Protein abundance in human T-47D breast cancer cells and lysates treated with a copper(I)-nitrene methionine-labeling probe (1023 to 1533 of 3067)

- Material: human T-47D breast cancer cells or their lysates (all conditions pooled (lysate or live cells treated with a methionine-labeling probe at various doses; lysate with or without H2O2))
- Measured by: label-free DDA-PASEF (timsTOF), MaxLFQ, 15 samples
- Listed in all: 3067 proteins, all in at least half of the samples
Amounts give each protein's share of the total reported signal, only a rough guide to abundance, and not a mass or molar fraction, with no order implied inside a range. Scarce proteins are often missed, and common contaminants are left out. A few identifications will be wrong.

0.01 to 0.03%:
ABAT; ABCD3; ABCF1; ACADSB; ACAT2; ACO1; ACOX1; ACP1.
ACSL3; ADAR; ADK; ADSL; ADSS2; AFG3L2; AHCYL1; AIP.
AK1; AK4; ALCAM; ALDH1B1; ALDH7A1; ANO10; ANP32E; ANXA11.
AP1G1; AP1M1; AP1M2; AP1S1; AP2A1; AP2M1; APOD; APOO.
AQR; ARF6; ARMT1; ARPC2; ARPC3; ASNS; ASS1; ATOX1.
ATP2B1; ATP5MJ; ATP6AP2; ATP6V0A1; ATP6V1C1; ATP6V1D; ATP6V1G1; ATP6V1H.
ATXN2L; AZGP1; BAG6; BCAS2; BCAT2; BCCIP; BCL2L13; BDH1.
BLMH; BOLA2; BRI3BP; BROX; CAD; CANT1; CAPNS1; CAPZA2.
CARHSP1; CARS1; CAST; CBX1; CCDC124; CCDC134; CCDC6; CD81.
CD9; CDC5L; CDK5RAP3; CDK9; CERS2; CFL2; CHD4; CHLSN.
CHMP4B; CHMP5; CHORDC1; CISD2; CKAP5; CLDN3; CLIC4; CLINT1.
CLTA; CMPK1; COA4; COASY; COLGALT1; COMT; COPG2; COPS2.
COPS3; COPS4; COX7A2L; CPNE1; CPSF6; CPSF7; CRAT; CRIP2.
CSNK2B; CSTF3; CTNNA2; CTR9; CYRIB; DBT; DCTN1; DDAH1.
DDRGK1; DDX19A; DEGS1; DHRS7; DIAPH1; DKC1; DLG1; DNAAF5.
DNAJA1; DNAJA2; DNAJB1; DNAJC8; DNM2; DNPH1; DPP7; DPYSL2.
DSP; DUSP3; DYNC1LI1; DYNLL1; EBP; EDC4; EDF1; EEA1.
EIF1AX; EIF2A; EIF2B2; EIF2B5; EIF3C; EIF3H; EIF4G2; EMC4.
ENO2; ENOPH1; ENSA; EPPK1; EPS15L1; ETFDH; FAF2; FAM120A.
FAM162A; FAM50A; FAM98B; FARSA; FDXR; FECH; FIS1; FKBP5.
FKBP8; FLII; FUBP3; GABARAPL2; GALNT2; GAPVD1; GART; GET4.
GHITM; GLRX5; GMFB; GNG12; GNL3; GNPNAT1; GORASP2; GPS1.
GRB2; GRSF1; GSTO1; GSTZ1; GTF2I; GYG1; H2AX; H2BC20P.
HBS1L; HCFC1; HDAC1; HDGFL2; HEXA; HIBCH; HLA-B; HLA-C.
HMOX2; HNRNPH2; HNRNPUL1; HP1BP3; HPRT1; HSBP1; HSPA4L; HUWE1.
IDE; IDI1; IER3IP1; IGF2R; ISOC1; ISOC2; ISYNA1; ITGB1.
ITPA; JUP; KIF5B; KPNA3; KPNA4; KPNA6; LACTB2; LAMTOR2.
LAMTOR5; LARP1; LBR; LGALS3BP; LIMA1; LIN7C; LNPEP; LRRC47.
LRRFIP1; LSM3; LSM4; LSM8; LSS; LUC7L3; MAGED2; MANBA.
MAPK1; MAPK14; MARCKSL1; MAT2B; MAVS; MCCC1; MCM2; MCM4.
MCM6; MDC1; ME2; MESD; MIA3; MIEN1; MIX23; MKI67.
MMUT; MOGS; MPC2; MPDU1; MRPL1; MRPL15; MRPL19; MRPL24.
MRPL37; MRPL4; MRPL44; MRPL46; MRPL50; MRPL9; MRPS16; MRPS18B.
MRPS23; MRPS31; MRPS7; MRPS9; MRRF; MSH6; MTA2; MTAP.
MTHFD2; MTREX; MYBBP1A; MYG1; MYO6; NADK2; NAE1; NAGLU.
NCLN; NCSTN; NDUFA11; NDUFA2; NDUFA6; NDUFA9; NDUFAF2; NDUFAF4.
NDUFB11; NDUFB3; NDUFS5; NDUFS7; NDUFV1; NENF; NMT1; NOL3.
NOP56; NOP58; NPLOC4; NSDHL; NTPCR; NUDCD2; NUP133; NUP155.
NUP205; NUP62; OCIAD1; OPA1; OXCT1; OXSR1; PABPC4; PABPN1.
PAFAH1B1; PCCA; PDCD4; PDHX; PDXDC1; PDXK; PEA15; PFDN1.
PFDN5; PFDN6; PFKM; PFN2; PGAM5; PGLS; PGM2; PGM3.
PITPNA; PLAA; PLS1; PMPCA; PMPCB; PNN; PNPT1; POLDIP2.
POLR2E; POR; PPIC; PPM1G; PPME1; PPP3CA; PPP5C; PREB.
PREP; PRKAR1A; PRPF3; PRPF40A; PRPF6; PRPF8; PRPS2; PRPSAP2.
PRXL2A; PSIP1; PSMB7; PSMD10; PSMD5; PSMD8; PTGR1; PTGR2.
PTPA; PTPN1; PURA; PYGL; RAB11FIP1; RAB13; RAB35; RAB4A.
RAB5B; RAB8A; RAD50; RAE1; RALB; RALY; RANBP2; RBM12.
RBM14; RBM25; RCC2; RCOR1; RECQL; RER1; RFC4; RIDA.
RNH1; RNPEP; RO60; RPL36; RPRD1B; RPS27L; RRAGC; RRBP1.
RRM1; RRM2; RRP12; RSL1D1; SAE1; SAFB2; SAMM50; SART3.
SCAMP1; SCAMP2; SCD; SEC11A; SEC23A; SEC23B; SEC31A; SEC61A1.
SEC63; SEPHS1; SFXN2; SGSH; SGTA; SH3BGRL; SKIC8; SLC2A1.
SMARCA5; SMC1A; SMC2; SMC3; SMC4; SNAP23; SNAP29; SNCG.
SNRPB; SNRPC; SNRPF; SNRPGP15; SNX3; SON; SPAG9; SPR.
SPRYD4; SPTAN1; SPTBN1; SPTLC1; SPTLC2; SQSTM1; SRP54; SRPRA.
SRRM1; SRRT; SRSF10; SRSF4; STAU1; STOM; STX7; SUCLA2.
SUGT1; SUMO1; SUPT16H; SYNGR2; SYNJ2BP; TBCB; TBRG4; TCEA1.
TCOF1; TECR; THEM6; TIAL1; TIMM50; TLN1; TM9SF2; TM9SF4.
TMEM165; TMEM192; TMEM205; TMEM33; TMEM43; TMOD3; TNKS1BP1; TOLLIP.
TOP1; TOP2A; TOR1AIP1; TPD52L1; TPM4; TRMT10C; TRMT112; TST.
TTC1; TXNRD1; TXNRD2; U2SURP; UBA2; UBE2C; UBE2K; UBE2V2.
UBL4A; UBQLN2; UCHL5; UFD1; UFL1; UGDH; UGP2; UMPS.
UPF1; USP10; USP39; USP5; UTRN; VBP1; VTA1; WDR5.
WDR77; YARS2; YBX3; YKT6; ZC3HAV1; ZMPSTE24; ZW10.